**PF3D7_0822900 – Uncharacterized protein in Plasmodium falciparum**

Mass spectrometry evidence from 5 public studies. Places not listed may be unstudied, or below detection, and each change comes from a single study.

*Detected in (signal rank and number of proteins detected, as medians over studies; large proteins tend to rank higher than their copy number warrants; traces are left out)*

gametocytes [no. 720 of 4300 (1 study)]
cultured cells (Plasmodium falciparum with Homo sapiens) [no. 580 of 2500 (1 study)]
cultured cells [no. 1000 of 3800 (2 studies, 950 to 1100)]

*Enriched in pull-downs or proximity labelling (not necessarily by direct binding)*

PhIL1-BirA-GFP with biotin vs wild-type 3D7 with biotin — streptavidin pull-downs from Plasmodium falciparum PfPhIL1-BirA-GFP blood-stage parasites vs streptavidin pull-downs from Plasmodium falciparum 3D7 blood-stage parasites — 21-fold (n=2)
PhIL1-BirA-GFP with biotin vs wild-type 3D7 with biotin — streptavidin pull-downs from Plasmodium falciparum PfPhIL1-BirA-GFP blood-stage parasites, biotinylated peptide eluate vs streptavidin pull-downs from Plasmodium falciparum 3D7 blood-stage parasites, biotinylated peptide eluate — 33-fold (n=2)
PfSAMS-GFP-BirA pull-down vs wild-type NF54 control pull-down — streptavidin pull-downs from schizont-stage Plasmodium falciparum NF54 parasites cultured in human erythrocytes — quantified only in PfSAMS BioID (n=3)